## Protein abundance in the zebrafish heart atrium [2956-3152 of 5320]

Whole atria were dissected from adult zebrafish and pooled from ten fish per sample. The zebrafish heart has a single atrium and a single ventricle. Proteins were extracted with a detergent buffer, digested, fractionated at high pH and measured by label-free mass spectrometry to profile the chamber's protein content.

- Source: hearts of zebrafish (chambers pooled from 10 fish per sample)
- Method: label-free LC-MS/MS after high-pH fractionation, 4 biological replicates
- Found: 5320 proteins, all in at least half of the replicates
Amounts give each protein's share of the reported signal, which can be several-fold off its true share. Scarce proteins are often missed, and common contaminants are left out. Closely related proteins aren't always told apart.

rank	gene	description	amount (ppm)	detected in
2956	srsf6a	serine/arginine-rich splicing factor 6a	7.5	4/4
2957	polr2c	polymerase (RNA) II (DNA directed) polypeptide C	7.5	4/4
2958	itm1	integral membrane protein 1	7.5	4/4
2959	PAM	peptidylglycine alpha-amidating monooxygenase	7.5	4/4
2960	insra	insulin receptor a	7.5	4/4
2961	apeh	acylpeptide hydrolase	7.5	4/4
2962	mmaa	methylmalonic aciduria (cobalamin deficiency) cblA type	7.5	4/4
2963	RAB21	RAB21, member RAS oncogene family	7.5	4/4
2964	ENSDARG00000088064	Uncharacterized protein	7.5	4/4
2965	rbm12b	RNA binding motif protein 12B	7.5	4/4
2966	ppil2	peptidylprolyl isomerase (cyclophilin)-like 2	7.5	4/4
2967	trappc6b	Trafficking protein particle complex subunit 6b	7.5	4/4
2968	hsd11b1l	Hydroxysteroid 11-beta-dehydrogenase 1-like protein	7.5	4/4
2969	nup214	nucleoporin 214	7.5	4/4
2970	ttc9c	tetratricopeptide repeat domain 9C	7.4	4/4
2971	ndrg1a	N-myc downstream regulated gene 1a	7.4	4/4
2972	mrpl14	Large ribosomal subunit protein uL14m	7.4	4/4
2973	ddc	dopa decarboxylase	7.4	4/4
2974	tbc1d17	TBC1 domain family, member 17	7.4	4/4
2975	psmg2	Proteasome assembly chaperone 2	7.4	4/4
2976	chmp7	CHMP family, member 7	7.4	4/4
2977	mrpl30	chromosome 2 open reading frame 15	7.4	4/4
2978	sfxn2	sideroflexin 2	7.4	4/4
2979	ACTC1	actin, alpha, cardiac muscle 1	7.4	2/4
2980	mrpl24	Large ribosomal subunit protein uL24m	7.4	4/4
2981	si:dkey-96g2.1	si:dkey-96g2.1	7.4	4/4
2982	faf2	Fas associated factor family member 2	7.4	4/4
2983	ensab	endosulfine alpha b	7.4	4/4
2984	ppp4cb	Serine/threonine-protein phosphatase 4 catalytic subunit B	7.4	4/4
2985	shmt1	serine hydroxymethyltransferase 1 (soluble)	7.4	4/4
2986	llgl2	LLGL scribble cell polarity complex component 2	7.4	4/4
2987	mrpl45	mitochondrial ribosomal protein L45	7.4	4/4
2988	acot11b	acyl-CoA thioesterase 11b	7.4	4/4
2989	stat5b	signal transducer and activator of transcription 5.2	7.4	4/4
2990	sdf4	45 kDa calcium-binding protein	7.4	4/4
2991	rbp2a	retinol binding protein 2a, cellular	7.4	4/4
2992	pdcd10b	programmed cell death 10b	7.4	4/4
2993	nutf2l	nuclear transport factor 2, like	7.3	4/4
2994	oxa1l	oxidase (cytochrome c) assembly 1-like	7.3	4/4
2995	tgfb2	transforming growth factor, beta 2	7.3	4/4
2996	chia.6	chitinase, acidic.6	7.3	4/4
2997	klc4	kinesin light chain 4	7.3	4/4
2998	ube2d3	ubiquitin-conjugating enzyme E2D 3	7.3	4/4
2999	scamp2	secretory carrier membrane protein 2	7.3	4/4
3000	sh3glb2a	SH3-domain GRB2-like endophilin B2a	7.3	4/4
3001	cdh5	cadherin 5	7.3	4/4
3002	ERAS		7.3	4/4
3003	ddx42	DEAD (Asp-Glu-Ala-Asp) box polypeptide 42	7.3	4/4
3004	c1qb	complement component 1, q subcomponent, B chain	7.3	3/4
3005	bdh1	3-hydroxybutyrate dehydrogenase, type 1	7.3	4/4
3006	enosf1	enolase superfamily member 1	7.3	4/4
3007	c1qc	complement component 1, q subcomponent, C chain	7.3	4/4
3008	trpt1	tRNA 2'-phosphotransferase 1	7.3	4/4
3009	cwc15	CWC15 spliceosome-associated protein	7.2	4/4
3010	eif4e3	Eukaryotic translation initiation factor 4E type 3	7.2	4/4
3011	ptcd3	pentatricopeptide repeat domain 3	7.2	4/4
3012	nt5dc1	5-nucleotidase domain containing 1	7.2	4/4
3013	fxn	frataxin	7.2	4/4
3014	supv3l1	suppressor of var1, 3-like 1 (S. cerevisiae)	7.2	4/4
3015	irf2bp1	Interferon regulatory factor 2-binding protein 1	7.2	4/4
3016	ralab	v-ral simian leukemia viral oncogene homolog Ab (ras related)	7.2	4/4
3017	eif4ebp1	eukaryotic translation initiation factor 4E binding protein 1	7.2	4/4
3018	afg1la	lactation elevated 1a	7.2	4/4
3019	pitpnaa	phosphatidylinositol transfer protein, alpha a	7.2	4/4
3020	ano10a	anoctamin 10a	7.2	4/4
3021	pcbd1	6-pyruvoyl-tetrahydropterin synthase/dimerization cofactor of hepatocyte nuclear factor 1 alpha (TCF1)	7.2	4/4
3022	neurl2	neuralized E3 ubiquitin protein ligase 2	7.2	4/4
3023	tatdn1	TatD DNase domain containing 1	7.2	4/4
3024	si:dkey-165n16.1	si:dkey-165n16.1	7.2	4/4
3025	polr2h	info polymerase (RNA) II (DNA directed) polypeptide H	7.1	4/4
3026	si:dkey-29f10.1	Protein C10	7.1	4/4
3027	nudcd3	NudC domain containing 3	7.1	4/4
3028	si:ch211-198a12.6		7.1	4/4
3029	hdac6	histone deacetylase 6	7.1	4/4
3030	si:dkey-32n7.4	integrin, alpha X (complement component 3 receptor 4 subunit)	7.1	4/4
3031	arfip1	ADP-ribosylation factor interacting protein 1 (arfaptin 1)	7.1	4/4
3032	coa3b	cytochrome c oxidase assembly factor 3	7.1	3/4
3033	mtm1	myotubularin 1	7.1	4/4
3034	STRN	striatin, calmodulin binding protein	7.1	4/4
3035	exoc7	Exocyst complex component 7	7.1	4/4
3036	tspan7	tetraspanin 7	7.1	4/4
3037	tab1	TGF-beta activated kinase 1/MAP3K7 binding protein 1	7.1	4/4
3038	mrpl13	mitochondrial ribosomal protein L13	7.1	4/4
3039	ubac1	UBA domain containing 1	7.1	4/4
3040	pik3c2a	phosphoinositide-3-kinase, class 2, alpha polypeptide	7	4/4
3041	bcat1	branched chain aminotransferase 1, cytosolic	7	4/4
3042	AEBP1	AE binding protein 1	7	4/4
3043	FO082779.1	Uncharacterized protein	7	4/4
3044	rab14l	RAB14, member RAS oncogene family, like	7	3/4
3045	serpinf1	serine (or cysteine) peptidase inhibitor, clade F, member 1	7	4/4
3046	sps2	selenophosphate synthetase 2	7	4/4
3047	arf4a	ADP-ribosylation factor 4a	7	4/4
3048	mrps17	mitochondrial ribosomal protein S17	7	4/4
3049	jcada		7	4/4
3050	eps15l1a	epidermal growth factor receptor pathway substrate 15-like 1a	7	4/4
3051	sgpl1	sphingosine-1-phosphate lyase 1	7	4/4
3052	cbx5	chromobox homolog 5 (HP1 alpha homolog, Drosophila)	7	4/4
3053	puf60a	poly-U binding splicing factor a	7	4/4
3054	chordc1b	cysteine and histidine-rich domain (CHORD) containing 1b	7	4/4
3055	ano5a	anoctamin 5a	7	4/4
3056	exoc1	exocyst complex component 1	7	4/4
3057	prkcdb	protein kinase C, delta b	7	4/4
3058	CABZ01061495.1	Uncharacterized protein	7	4/4
3059	mrpl27	mitochondrial ribosomal protein L27	7	4/4
3060	dhrs12	dehydrogenase/reductase (SDR family) member 12	7	4/4
3061	ap3m2	adaptor-related protein complex 3, mu 2 subunit	7	4/4
3062	si:ch211-125o16.4		7	4/4
3063	macrod2	MACRO domain containing 2	7	4/4
3064	pck2	phosphoenolpyruvate carboxykinase 2 (mitochondrial)	6.9	4/4
3065	prss59.1		6.9	4/4
3066	cyp2ad3	cytochrome P450, family 2, subfamily AD, polypeptide 3	6.9	4/4
3067	ppp1cab	protein phosphatase 1, catalytic subunit, alpha isoform b	6.9	4/4
3068	sf1	splicing factor 1	6.9	4/4
3069	carm1	Histone-arginine methyltransferase CARM1	6.9	4/4
3070	ehd3	EH-domain containing 3	6.9	4/4
3071	srsf3a	serine/arginine-rich splicing factor 3a	6.9	4/4
3072	vcana	versican a	6.9	4/4
3073	eif2b2	eukaryotic translation initiation factor 2B, subunit 2 beta	6.9	4/4
3074	dbn1	drebrin 1	6.9	4/4
3075	pdlim5a	PDZ and LIM domain 5a	6.8	3/4
3076	bzw1a	eIF5-mimic protein 2-A	6.8	4/4
3077	nup58	nucleoporin like 1	6.8	4/4
3078	ampd1	adenosine monophosphate deaminase 1 (isoform M)	6.8	4/4
3079	mtor	mechanistic target of rapamycin (serine/threonine kinase)	6.8	4/4
3080	tbl1xr1b	transducin (beta)-like 1 X-linked receptor 1b	6.8	4/4
3081	aqp3a	aquaporin 3a	6.8	3/4
3082	rap1aa	RAP1A, member of RAS oncogene family a	6.8	4/4
3083	crot	carnitine O-octanoyltransferase	6.8	4/4
3084	cgnl1	cingulin-like 1	6.8	4/4
3085	slc44a2	solute carrier family 44, member 2	6.8	4/4
3086	zgc:136864	UPF0390 protein zgc136864	6.8	4/4
3087	mrpl2	mitochondrial ribosomal protein L2	6.8	4/4
3088	vrk1	vaccinia related kinase 1	6.8	4/4
3089	sncgb	synuclein, gamma b (breast cancer-specific protein 1)	6.7	4/4
3090	zgc:162193		6.7	4/4
3091	efhd1	EF-hand domain family, member D1	6.7	4/4
3092	trak1	trafficking protein, kinesin binding 1	6.7	4/4
3093	arhgef4	Rho guanine nucleotide exchange factor (GEF) 4	6.7	2/4
3094	tmem38a	Trimeric intracellular cation channel type A	6.7	4/4
3095	hypk	huntingtin interacting protein K	6.7	4/4
3096	tnpo2	transportin 2 (importin 3, karyopherin beta 2b)	6.7	4/4
3097	cacnb4a	calcium channel, voltage-dependent, beta 4a subunit	6.7	4/4
3098	itln1	intelectin 1	6.7	4/4
3099	ube2h	ubiquitin-conjugating enzyme E2H (UBC8 homolog, yeast)	6.7	4/4
3100	dhrs7	dehydrogenase/reductase (SDR family) member 7	6.7	4/4
3101	picalmb	phosphatidylinositol binding clathrin assembly protein b	6.7	4/4
3102	prpf3	PRP3 pre-mRNA processing factor 3 homolog (yeast)	6.7	4/4
3103	mrps18c	mitochondrial ribosomal protein S18C	6.6	4/4
3104	nudt8	nudix (nucleoside diphosphate linked moiety X)-type motif 8	6.6	4/4
3105	efr3ba	EFR3 homolog Ba (S. cerevisiae)	6.6	4/4
3106	zgc:172194	Rho GTPase activating protein 17b	6.6	4/4
3107	ddhd2	DDHD domain containing 2	6.6	4/4
3108	emc7	ER membrane protein complex subunit 7	6.6	4/4
3109	dynlt3	dynein, light chain, Tctex-type 3	6.6	4/4
3110	arl2	ADP-ribosylation factor-like 2	6.6	4/4
3111	mrpl21	mitochondrial ribosomal protein L21	6.6	4/4
3112	pkn1a	protein kinase N1	6.6	4/4
3113	si:ch211-206k20.5	chromosome 6 open reading frame 203	6.5	4/4
3114	mrps5	mitochondrial ribosomal protein S5	6.5	4/4
3115	asap2a	ArfGAP with SH3 domain, ankyrin repeat and PH domain 2a	6.5	4/4
3116	si:ch211-51e12.7		6.5	4/4
3117	gosr2	golgi SNAP receptor complex member 2	6.5	4/4
3118	cab39l1	calcium binding protein 39, like 1	6.5	4/4
3119	tmem263	Transmembrane protein 263	6.5	4/4
3120	ap3d1	adaptor-related protein complex 3, delta 1 subunit	6.5	4/4
3121	mrpl9	mitochondrial ribosomal protein L9	6.5	4/4
3122	snx27a	sorting nexin family member 27a	6.5	4/4
3123	rngtt	mRNA-capping enzyme	6.5	4/4
3124	cdc42bpa	CDC42 binding protein kinase alpha (DMPK-like)	6.5	2/4
3125	top2b	topoisomerase (DNA) II beta	6.5	4/4
3126	npsn	nephrosin	6.5	4/4
3127	cplx1	complexin 1	6.5	4/4
3128	xpo7	exportin 7	6.4	4/4
3129	COX7A2	Uncharacterized protein	6.4	4/4
3130	capn1b	calpain 1, (mu/I) large subunit b	6.4	4/4
3131	vps25	vacuolar protein sorting 25 (yeast)	6.4	4/4
3132	lyrm4	LYR motif-containing protein 4	6.4	4/4
3133	acsl3b	acyl-CoA synthetase long-chain family member 3b	6.4	4/4
3134	zgc:153916	protein kinase N2	6.4	4/4
3135	pafah1b2	platelet-activating factor acetylhydrolase 1b, catalytic subunit 2	6.4	4/4
3136	mrpl19	mitochondrial ribosomal protein L19	6.4	4/4
3137	ralgapa1	Ral GTPase activating protein, alpha subunit 1 (catalytic)	6.4	4/4
3138	si:ch211-270g19.5		6.4	4/4
3139	rprd1b	regulation of nuclear pre-mRNA domain containing 1B	6.4	4/4
3140	arl1	ADP-ribosylation factor-like 1	6.4	3/4
3141	CELA1	chymotrypsin-like elastase family, member 1	6.4	4/4
3142	ptprc	protein tyrosine phosphatase, receptor type, C	6.4	4/4
3143	zgc:65873	chromosome 1 open reading frame 52	6.4	4/4
3144	si:ch211-66k16.27		6.4	4/4
3145	trip11	thyroid hormone receptor interactor 11	6.4	4/4
3146	gtpbp1l	GTP binding protein 1, like	6.3	4/4
3147	zgc:110239		6.3	4/4
3148	wnk1b	WNK lysine deficient protein kinase 1b	6.3	4/4
3149	LOC795761		6.3	4/4
3150	aacs	Acetoacetyl-CoA synthetase	6.3	4/4
3151	bri3bp	bri3 binding protein	6.3	4/4
3152	pycard	PYD and CARD domain containing	6.3	4/4